ACO2 (Homocitrate dehydratase, mitochondrial) in Saccharomyces cerevisiae

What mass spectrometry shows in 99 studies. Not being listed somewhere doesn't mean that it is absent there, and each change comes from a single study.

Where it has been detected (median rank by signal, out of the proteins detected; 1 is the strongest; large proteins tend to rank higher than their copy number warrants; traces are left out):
  cultured cells; #600 of 3000 (83 studies, middle half 330 to 870)

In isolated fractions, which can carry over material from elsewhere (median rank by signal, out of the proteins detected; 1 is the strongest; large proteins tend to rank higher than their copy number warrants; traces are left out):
  cultured cells, mitochondria; #160 of 2600 (7 studies, 110 to 620)
  cultured cells, 3,000 g pellet; #280 of 3900 (1 study)
  cultured cells, 1,000 g pellet; #330 of 3900 (1 study)
  cultured cells, nucleus; #320 of 3400 (2 studies, 200 to 440)
  cultured cells, soluble fraction; #370 of 2700 (3 studies, 180 to 410)
  cultured cells, ribosomes; #330 of 1900 (1 study)
  cultured cells, chromatin; #600 of 4600 (1 study)
  cultured cells, 6,000 g pellet; #730 of 4000 (1 study)
  cultured cells, vacuolar membrane; #610 of 2600 (1 study)
  cultured cells, insoluble fraction; #790 of 2800 (1 study)

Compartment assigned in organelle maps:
  mitochondrion; yeast cells

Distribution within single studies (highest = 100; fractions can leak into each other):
  fractions of cultured cells: whole 100, carbonate-washed membranes 22, crude membranes 21, ER membranes, Rtn1 immunoisolation 16
  fractions of cultured cells: 3,000 g pellet 100, 1,000 g pellet 65, 6,000 g pellet 21

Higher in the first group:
  Zeocin vs untreated, in wild-type cells, in chromatin fraction of alpha-factor G1-arrested Saccharomyces cerevisiae cells: 1.3x (n=3)
  42 °C for 60 min vs 25 °C, Hsf1-depleted Msn2/4-deleted cells, in Saccharomyces cerevisiae cells: 2.1x (n=3)
  42 °C for 30 min vs 25 °C, Hsf1-depleted Msn2/4-deleted cells, in Saccharomyces cerevisiae anchor-away strain cells: 1.7x (n=3)
  2 h recovery vs YPE growth, wild type, in Saccharomyces cerevisiae cells: 2.9x (n=3)
  pho81 deletion vs wild type, both under phosphate starvation, in Saccharomyces cerevisiae W303-derived yeast cells: 1.5x (n=3)

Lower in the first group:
  tunicamycin (4 h) vs untreated, in wild-type Saccharomyces cerevisiae cells grown in SCD medium: 2.3x (n=4)
  tunicamycin (4 h) vs untreated, in rpn4 deletion cells, in wild-type Saccharomyces cerevisiae cells grown in SCD medium: 1.7x (n=4)
  42 °C for 30 min then recovery at 25 °C vs 25 °C, in soluble fraction of Saccharomyces cerevisiae cultures: 1.6x (n=3)
  46 °C for 30 min vs 25 °C, in soluble fraction of Saccharomyces cerevisiae cultures: 5.9x (n=3)
  NatA knockout vs wild type, both grown on glycerol, in BY4741 yeast cells: 2.1x (n=3)
  heat stress 42 °C for 30 min vs 25 °C, both with bortezomib, in Saccharomyces cerevisiae cells in culture, treated with bortezomib: 1.5x (n=3)
  ups1Δ vs wild type, in Saccharomyces cerevisiae cells grown in synthetic complete glucose medium: 1.7x (n=4)
  8 mM DTT (2 h) vs untreated, in whole-cell homogenate of Saccharomyces cerevisiae (strain SSY122) cells grown in SCD medium: 2.1x (n=3)
  2 ug/ml tunicamycin (3 h) vs untreated, in whole-cell homogenate of Saccharomyces cerevisiae (strain SSY122) cells grown in SCD medium: 1.7x (n=3)
  ethanol vs glucose as carbon source, wild type, in Saccharomyces cerevisiae cells: 1.7x (n=4)
  oleate vs glucose as carbon source, in whole cells of Saccharomyces cerevisiae strain BY4741: 3x (n=4)
  prior heat shock vs no heat shock, 20 h glucose starvation, in haploid Saccharomyces cerevisiae cells grown in SCD medium: 1.7x (n=4)
  37 °C vs 23 °C in wild type, in mitochondria isolated from Saccharomyces cerevisiae YPH499 cells: 3.4x (n=4)

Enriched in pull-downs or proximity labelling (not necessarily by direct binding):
  intermembrane space APEX vs no APEX, wild type, in streptavidin pull-downs of biotinylated proteins from isolated mitochondria of Saccharomyces cerevisiae: 2.3x (n=4)

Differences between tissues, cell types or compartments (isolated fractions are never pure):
  Elo3-isolated ER membranes vs whole cell lysate, in Saccharomyces cerevisiae cells expressing Elo3 bait grown in SCD complete medium: 3.5x lower (n=3)
  Rtn1-isolated ER membranes vs whole cell lysate, in Saccharomyces cerevisiae cells expressing Rtn1 bait grown in SCD complete medium: 2.8x lower (n=3)